Title: MRPL19 – Uncharacterized protein in Gallus gallus

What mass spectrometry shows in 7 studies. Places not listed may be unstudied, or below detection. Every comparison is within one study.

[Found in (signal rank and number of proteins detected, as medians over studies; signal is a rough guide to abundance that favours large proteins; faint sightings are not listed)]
* midbrain | no. 1300 of 5800 (1 study)
* chondrogenic micromass culture | no. 1400 of 5900 (1 study)
* liver | no. 1700 of 5300 (1 study)
* DT40 cells | no. 2200 of 5100 (2 studies, 1800 to 2500)
* brain | no. 3300 of 6300 (1 study)

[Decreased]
* chondrogenic micromass cultures from chicken embryonic limb bud chondroprogenitor cells | day 15 vs day 1 of chondrogenic culture | 1.8× (n=3)

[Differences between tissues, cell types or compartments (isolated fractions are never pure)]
* Gallus gallus embryo cells | migrasomes (trypsin) vs cell body | 1.9× higher (n=2)